# A0A287WRG3 – 60S ribosomal protein L13, Hordeum vulgare

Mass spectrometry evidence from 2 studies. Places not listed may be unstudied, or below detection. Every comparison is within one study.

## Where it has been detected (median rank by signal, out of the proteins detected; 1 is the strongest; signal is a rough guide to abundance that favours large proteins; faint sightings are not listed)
• root tip; rank 32 of 3900 (1 study)
• root; rank 620 of 1900 (1 study)
• shoot; rank 670 of 1800 (1 study)

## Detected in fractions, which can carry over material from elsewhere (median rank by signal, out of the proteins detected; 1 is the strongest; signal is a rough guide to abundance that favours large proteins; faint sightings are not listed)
• root tip, chromosome-depleted fraction; rank 120 of 4200 (1 study)
• root tip, chromosomes; rank 240 of 3400 (1 study)